== SNX14, Sorting nexin-14 in Homo sapiens ==

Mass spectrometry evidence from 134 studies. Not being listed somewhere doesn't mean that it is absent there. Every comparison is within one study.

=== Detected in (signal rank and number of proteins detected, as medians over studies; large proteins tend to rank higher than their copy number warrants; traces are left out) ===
• THP-1 macrophages	rank 2300 of 6300 (2 studies, 1800 to 2800)
• renal proximal tubular epithelial cells (Homo sapiens with BK polyomavirus)	rank 2800 of 7500 (1 study)
• soleus muscle	rank 2700 of 5800 (1 study)
• renal proximal tubular epithelial cells	rank 3100 of 7500 (1 study)
• urothelial cells (Homo sapiens with BK polyomavirus)	rank 3100 of 7500 (1 study)
• urothelial cells	rank 3200 of 7500 (1 study)
• SK-BR-3 cells	rank 2700 of 5600 (1 study)
• THP-1 macrophages (Homo sapiens with Vaccinia virus)	rank 3200 of 7200 (1 study)
• fibroblasts (Homo sapiens with Murine respirovirus)	rank 3300 of 7300 (1 study)
• T47D cells	rank 2900 of 5600 (1 study)
• MFM223 and MDA-MB-231 cells	rank 3300 of 6900 (1 study)
• MRC-5 cells	rank 3100 of 5900 (1 study)
• MRC-5 cells (Homo sapiens with Simian adenovirus Y25 with Severe acute respiratory syndrome coronavirus 2)	rank 3200 of 5900 (1 study)
• proximal tubular epithelial cells	rank 3300 of 6400 (1 study)
• temporal cortex	rank 3100 of 5300 (1 study)
• ARPE-19 cells	rank 3900 of 8300 (1 study)
• SUM159PT cells	rank 3200 of 5600 (1 study)
• cancer cell lines	rank 3500 of 6600 (1 study)
• OV231 cells	rank 3700 of 7200 (1 study)
• MDA-MB-468 cells	rank 4000 of 8200 (2 studies, 3000 to 5000)
• U2OS cells	rank 3600 of 6400 (3 studies, 2300 to 6700)
• HepG2 cells	rank 4200 of 8900 (2 studies, 2300 to 6200)
• cancer-associated fibroblasts	rank 3600 of 6400 (1 study)
• glioma stem cells	rank 4200 of 8500 (2 studies, 3600 to 4800)
• GAMG cells	rank 3700 of 6600 (1 study)
• iPSC-derived macrophages	rank 3900 of 7200 (2 studies, 3400 to 4400)
• NB1 cells	rank 4100 of 8300 (2 studies, 2000 to 6300)
• TT cells	rank 4200 of 8100 (1 study)
• iPSC-derived microglia	rank 3800 of 6700 (2 studies, 3100 to 4500)
• A549 cells	rank 4400 of 8700 (2 studies, 3200 to 5600)
• MIA PaCa-2 cells	rank 3900 of 6800 (3 studies, 1700 to 4300)
• DAOY cells	rank 4000 of 7000 (1 study)
• mesangial cells	rank 3900 of 6800 (1 study)
• MDA-MB-231 cells	rank 4100 of 7500 (2 studies, 3300 to 5000)
• CA1 region of hippocampus	rank 3500 of 5300 (1 study)
• MDA-MB-231-LM2 cells	rank 3600 of 5600 (1 study)
• glioblastoma	rank 4400 of 8300 (2 studies, 3100 to 5600)
• brain	rank 3800 of 6300 (1 study)
• MCF-7 cells	rank 4300 of 7800 (5 studies, 2400 to 5500)
• BT-474 cells	rank 4300 of 7700 (2 studies, 2300 to 6200)
• hippocampus	rank 3500 of 5300 (1 study)
• RC-K8 cells	rank 4300 of 7800 (1 study)
• A549 cells (Homo sapiens with Influenza A virus)	rank 4600 of 8800 (2 studies, 3800 to 5400)
• fibroblasts	rank 4200 of 7500 (2 studies, 3200 to 5300)
• mesenchymal stem cells	rank 3900 of 6300 (1 study)
• SU.86.86 cells	rank 4400 of 7900 (1 study)
• HFFF-TERT fibroblasts (Homo sapiens with human cytomegalovirus)	rank 3800 of 5800 (1 study)
• NCI-H1568 cells	rank 4200 of 7200 (1 study)
• kidney tubular epithelial cells	rank 4900 of 9200 (1 study)
• Calu-3 cells (Homo sapiens with Severe acute respiratory syndrome coronavirus 2)	rank 4400 of 7400 (2 studies, 4000 to 4900)
• patient-derived tumoroids	rank 4200 of 6600 (1 study)
• MEL202 R625G-DEG cells	rank 4700 of 7900 (1 study)
• Calu-3 cells	rank 4500 of 7400 (1 study)
• NCI-H2030 cells	rank 4700 of 7900 (1 study)
• Huh7 cells (Homo sapiens with MERS coronavirus)	rank 4400 of 6900 (1 study)
• PEO1 cells	rank 4200 of 6300 (1 study)
• SW620 cells	rank 4300 of 6500 (1 study)
• MCF10A cells	rank 4600 of 7500 (2 studies, 3300 to 6000)
• KYSE-270 cells	rank 4900 of 8300 (1 study)
• BT-20 cells	rank 4900 of 8100 (1 study)
• organotypic epidermis	rank 4400 of 6700 (1 study)
• CD4+ T cells	rank 4800 of 7700 (1 study)
• HEK293 cells	rank 4700 of 7500 (3 studies, 2000 to 6500)
• SNU-C5 cells (Homo sapiens with Escherichia coli)	rank 5200 of 9100 (1 study)
• SNU-C5 cells	rank 4900 of 8000 (1 study)
• intestinal organoid monolayers (Homo sapiens with microbial community)	rank 4400 of 6300 (1 study)
• pancreatic islets	rank 4600 of 6900 (1 study)
• iPSC-derived neural cells	rank 5000 of 8300 (1 study)
• fibroblasts (Homo sapiens with Human betaherpesvirus 5)	rank 4600 of 6900 (1 study)
• SNU-423 cells	rank 4500 of 6600 (1 study)
• N/TERT-1 keratinocytes	rank 4600 of 6900 (1 study)
• HFFF-TERT fibroblasts (Homo sapiens with Human betaherpesvirus 5)	rank 5000 of 7800 (1 study)
• cultured cancer cells	rank 5100 of 8300 (1 study)
• Flp-In T-REx 293 cells	rank 5100 of 8300 (1 study)
• Huh7 cells	rank 5300 of 8700 (4 studies, 4600 to 6600)
• MCF7 and T47D cells	rank 4900 of 7400 (1 study)
• PANC-1 cells	rank 5000 of 7800 (1 study)
• prefrontal cortex	rank 5300 of 8500 (1 study)
• placenta barrier model	rank 4800 of 7000 (1 study)
• K562 cells	rank 5200 of 8200 (3 studies, 4300 to 5300)
• 1321N1 cells	rank 6000 of 11000 (1 study)
• LNCaP cells	rank 5400 of 8800 (1 study)
• HT-1080 cells	rank 5300 of 8200 (1 study)
• SH-SY5Y cells	rank 5700 of 9400 (4 studies, 3200 to 6300)
• lentoid bodies	rank 5500 of 8700 (1 study)
• OV81.2 cells	rank 5000 of 7200 (1 study)
• NCI-H660 cells	rank 5700 of 9500 (1 study)
• induced neurons	rank 5300 of 8100 (2 studies, 4400 to 6300)
• Huh7 cells (Homo sapiens with Severe acute respiratory syndrome coronavirus 2)	rank 5200 of 7600 (1 study)
• PC-3 cells	rank 5400 of 7900 (2 studies, 4800 to 6000)
• OVCAR-3 cells	rank 5600 of 8700 (2 studies, 4300 to 6900)
• OCI-Ly1 cells	rank 5400 of 7900 (1 study)
• COR-L24 cells	rank 5600 of 8500 (1 study)
• iPSC-derived cardiomyocytes	rank 6400 of 11000 (1 study)
• SK-MEL-28 cells	rank 6400 of 11000 (1 study)
• foreskin fibroblasts	rank 5900 of 9000 (1 study)
• NCI-H929 cells	rank 5900 of 8500 (1 study)
• LS180 cells	rank 7200 of 11000 (1 study)
• HCT116 cells	rank 7400 of 11000 (1 study)

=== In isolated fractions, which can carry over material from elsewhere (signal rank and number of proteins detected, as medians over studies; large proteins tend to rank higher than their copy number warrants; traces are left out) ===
• HEK293T cells, REEP5-positive ER membrane vesicles	rank 410 of 3700 (1 study)
• SW480 cells, culture medium	rank 1100 of 5100 (1 study)
• metastatic melanoma tissue, extracellular vesicles	rank 1700 of 6000 (1 study)

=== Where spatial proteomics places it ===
• Golgi apparatus, including endosome and lysosome	NCI-H322 cells, U251 cells
• endoplasmic reticulum (UniProt gives lysosome and late endosome membrane)	HEK293 cells

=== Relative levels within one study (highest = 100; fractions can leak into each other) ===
• thyroid cancer cells 100, biliary tract cancer cell lines 70, pleura cancer cell lines 66, central nervous system cancer cell lines 59, down to autonomic ganglia cancer cell lines 30
• MDA-MB-157 cells 100, HCC1419 cells 88, CAL-51 cells 79, T47D cells 78, down to HCC38 cells 55
• fractions of HEK293T cells: REEP5-positive ER membrane vesicles 100, microsomes 13, whole 8
• fractions of HEK293T cells: SEC61b-positive ER membrane vesicles 100, microsomes 16, whole 5

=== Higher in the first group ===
• human acute myeloid leukaemia cells; TGS1 knockdown vs control shRNA: 1.7x (n=3)
• 10-week cortical organoids differentiated from human induced pluripotent stem cells vs human induced pluripotent stem cells (UCLiOO017-A-1 line); cortical organoids (IDMA medium) vs undifferentiated iPSCs: quantified only in IDMA organoid (n=3)
• cultured human cells; STM METTL3 inhibitor vs DMSO: 1.4x (n=4)
• embryoid bodies differentiated from human HS980 embryonic stem cells vs human HS980 embryonic stem cells; embryoid body differentiation vs undifferentiated stem cells: 1.4x (n=3)
• human GSC456 glioblastoma stem cells; YRDC knockdown vs control knockdown, both in high threonine medium: 1.4x (n=4)
• human HEK293T cells; chronic heat stress 39 °C for 4 days vs 37 °C, Hsp90α knockout: 1.6x (n=3)
• human HFFF-TERT fibroblasts; MG132 (from 2 h after infection) vs no MG132, in vaccinia virus infection at 12 h: 1.6x (n=3)
• human hiPSC-derived Ngn2-induced neurons vs human hiPSCs; Ngn2-induced neurons (18 days) vs hiPSCs: 8.3x (n=2)
• H9 human embryonic stem cells differentiating into induced neurons by NGN2 induction; day 2 vs day 0 of neuronal differentiation: 1.5x (n=2)
• H9 human embryonic stem cells differentiating into induced neurons by NGN2 induction; day 4 vs day 0 of neuronal differentiation: 1.4x (n=2)
• H9 human embryonic stem cells differentiating into induced neurons by NGN2 induction; day 6 vs day 0 of neuronal differentiation: 1.6x (n=2)
• H9 human embryonic stem cells differentiating into induced neurons by NGN2 induction; day 8 vs day 0 of neuronal differentiation: 1.6x (n=2); this study has 2 more such comparisons
• human iPSC-derived cells carrying doxycycline-inducible NGN2, cultured feeder-free; day 7 of neuronal induction vs undifferentiated iPSCs: 1.7x (n=3)
• human iPSC-derived cells carrying doxycycline-inducible NGN2, cultured feeder-free; day 14 of neuronal induction vs undifferentiated iPSCs: 2x (n=3)
• human induced pluripotent stem cells differentiated into keratinocytes in culture; day 17 of differentiation vs day 0: 2.1x (n=5)
• human KOLF2.1J iPSCs differentiated into neurons in culture; day 7 of neuronal differentiation vs undifferentiated iPSCs: 1.6x (n=5)
• human KOLF2.1J iPSCs differentiated into neurons in culture; day 14 of neuronal differentiation vs undifferentiated iPSCs: 1.8x (n=5)
• human KOLF2.1J iPSCs differentiated into neurons in culture; day 21 of neuronal differentiation vs undifferentiated iPSCs: 1.6x (n=5)
• human KOLF2.1J iPSCs differentiated into neurons in culture; day 28 of neuronal differentiation vs undifferentiated iPSCs: 1.7x (n=5)
• human Ff-I01 iPSCs differentiated into hepatocyte-like cells in 2D culture; day 7 of differentiation vs day 0 iPSCs: 2.2x (n=3)
• human Ff-I01 iPSCs differentiated into hepatocyte-like cells in 2D culture; day 9 of differentiation vs day 0 iPSCs: 2.6x (n=3)
• human Ff-I01 iPSCs differentiated into hepatocyte-like cells in 2D culture; day 11 of differentiation vs day 0 iPSCs: 3.4x (n=3)
• human Ff-I01 iPSCs differentiated into hepatocyte-like cells in 2D culture; day 13 of differentiation vs day 0 iPSCs: 3.9x (n=3); this study has 2 more such comparisons
• human MCF7 breast cancer cells; long-term estrogen-deprived (LTED) vs parental, both serum-starved and unstimulated: 1.9x (n=3)
• human MCF7 breast cancer cells; long-term estrogen-deprived (LTED) cells in their own estrogen-free medium vs parental cells in normal medium: 3.7x (n=3)
• human MCF7 breast cancer cells; long-term estrogen deprivation vs parental regular medium: 3.4x (n=3)
• human PaTu-8902 pancreatic cancer cells; 500 nM brequinar (7 days) vs DMSO: 1.4x (n=3)
• human PC3 prostate cancer cells vs human RWPE-1 benign prostate epithelial cells; PC3 prostate cancer cells vs benign RWPE-1 cells, both in MEM: 3.1x (n=3)
• human ReNcell neural stem cells differentiated into neurons; day 3 vs day 0 of neuronal induction, 2D culture: 1.5x (n=2)
• human ReNcell neural stem cells differentiated into neurons; day 8 vs day 0 of neuronal induction, 2D culture: 1.9x (n=2)
• human ReNcell neural stem cells differentiated into neurons; day 18 vs day 0 of neuronal induction, 2D culture: 2.2x (n=2)
• human ReNcell neural stem cells differentiated into neurons; day 8 vs day 0 of neuronal induction, 3D culture: 1.4x (n=2)
• human ReNcell neural stem cells differentiated into neurons; day 18 vs day 0 of neuronal induction, 3D culture: 1.5x (n=2)
• PMA-differentiated human THP-1 macrophages vs human THP-1 cells; PMA-differentiated M0 macrophages vs undifferentiated THP-1 monocytes: 1.7x (n=3)
• human naive pluripotent stem cells differentiated in 2D culture toward trophectoderm; 2% DMSO vs N2B27 medium without DMSO: 2.4x
• human UM-Chor1 chordoma cells expressing Cas9; TBXT-inhibiting DARPin D4 vs control DARPin E3_5, both with non-targeting sgRNA: 1.6x (n=3)

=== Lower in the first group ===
• human HCT116 cells with auxin-inducible degron-tagged UPF1; auxin-induced UPF1 depletion (18 h) vs DMSO: 1.6x (n=5)
• human HCT116 cells with auxin-inducible degron-tagged UPF1; auxin-induced UPF1 depletion (24 h) vs DMSO: 1.8x (n=4)
• human HepG2 hepatoma cells; diclofenac vs DMSO vehicle: 2.3x (n=3)
• human Huh7.5 hepatoma cells transduced with lentivirus; dengue virus 2 infection vs mock, in empty-vector control cells: 2.2x (n=5)
• proliferative early-passage human IMR90 lung fibroblasts; DMAG-17 (3 days) vs untreated: 1.6x (n=3)
• human induced pluripotent stem cells 201B7 vs human dermal fibroblasts HDF1388 in culture; iPSC 201B7 vs parental dermal fibroblasts: 2.4x (n=3)
• human K029A melanoma cells; chronic BRAF-inhibitor resistant vs parental, both DMSO-treated: 1.3x (n=3)
• PMA-differentiated human THP-1 macrophages; MVA infection with cytosine arabinoside (12 h) vs mock-infected (12 h): 1.3x (n=2)
• tissue-engineered human veins; reconditioning with whole blood vs decellularized: 1.4x (n=15)

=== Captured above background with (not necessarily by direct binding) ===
• anti-FLAG pull-downs from human HEK293T cells; FLAG-USP19 pull-down vs FLAG-MXRA8 pull-down: 2.6x (n=4)
• anti-FLAG pull-downs from human Huh7 cells expressing FLAG-tagged dengue virus envelope protein; wild-type envelope pull-down vs control pull-down: quantified only in Huh7 WT E (n=3)
• anti-FLAG pull-downs from human Huh7 cells expressing FLAG-tagged dengue virus envelope protein; E273T envelope pull-down vs control pull-down: quantified only in Huh7 E273T (n=3)
• streptavidin pull-downs from human RCC4 clear cell renal carcinoma cells expressing TurboID fusions; HILPDA-TurboID pull-down vs NES-TurboID pull-down: quantified only in HILPDA bait (n=2)
• biotin-neutravidin enrichments of photo-crosslinked, clicked proteins from human SJSA-1 osteosarcoma cells; probe PP-2 vs parent compound without probe: quantified only in probe (n=4)

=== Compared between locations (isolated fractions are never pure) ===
• Homo sapiens CD4+ T cells; membrane/organelle fraction vs cytosol, resting cells: 3.2x higher (n=3)
• human HEK293T cells expressing cleavable epitope-tagged REEP5; microsomes vs cell lysate: 1.5x higher (n=3)

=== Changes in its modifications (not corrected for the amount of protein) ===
• S313 phosphorylation (Q9Y5W7): human retinal pigment epithelial cells; USP7 inhibitor (4 h) vs untreated: 2.6x higher (n=2)
• S485 phosphorylation (Q9Y5W7): human hepatocellular carcinoma cells, phosphopeptide-enriched; glucagon vs vehicle: 5.4x higher (n=4)
• S485 phosphorylation (Q9Y5W7): human ML-1 cells; 10% serum (10 min) vs untreated: 2.8x higher (n=4)
• S485 phosphorylation (Q9Y5W7): human retinal pigment epithelial cells; okadaic acid vs untreated: 2x higher (n=3)
• S487 phosphorylation (Q9Y5W7): human BT-474 cells; 10% serum (10 min) vs untreated: 3x lower (n=4)
• S487 phosphorylation (Q9Y5W7): human ML-1 cells; 10% serum (10 min) vs untreated: 2x lower (n=4)
• S487 phosphorylation (Q9Y5W7): human PANC-1 pancreatic carcinoma cells; vvDD-IL2 vaccinia virus infection vs mock: 2.1x lower (n=4)
• S487 phosphorylation (Q9Y5W7): human pancreatic ductal adenocarcinoma cells; copanlisib plus subasumstat (24 h) vs vehicle control (24 h): 1.9x higher (n=3)
• S487 phosphorylation (Q9Y5W7): human RPE-1 retinal pigment epithelial cells; DYRK1A(WT)-SFB overexpression vs parental: 2.8x higher (n=4)
• S487 phosphorylation (Q9Y5W7): human RPE-1 retinal pigment epithelial cells; kinase-dead DYRK1A(K188R)-SFB vs wild-type DYRK1A-SFB overexpression: 2.6x lower (n=4)
• S748 phosphorylation (Q9Y5W7): human cardiac myocytes (HCM) in culture; 10% serum (10 min) vs untreated: 5.5x higher (n=4)
• S748 phosphorylation (Q9Y5W7): human DLD-1 cells; 10% serum (10 min) vs untreated: 5.6x higher (n=4)
• S748 phosphorylation (Q9Y5W7): human HCT116 cells; Salmonella infection (30 min) vs uninfected: 3.6x higher (n=3)
• S748 phosphorylation (Q9Y5W7): human HCT116 cells; Salmonella infection (2 h) vs uninfected: 2.7x higher (n=3)
• T191 phosphorylation (Q9Y5W7): human DLD-1 cells; 10% serum (10 min) vs untreated: 22x lower (n=4)
• T191 phosphorylation (Q9Y5W7): left ventricle myocardium of adult humans; advanced heart failure vs non-failing control: 2.1x higher (n=8)
• T191 phosphorylation (Q9Y5W7): human MIA PaCa-2 cells; 10% serum (10 min) vs untreated: 50x lower (n=4)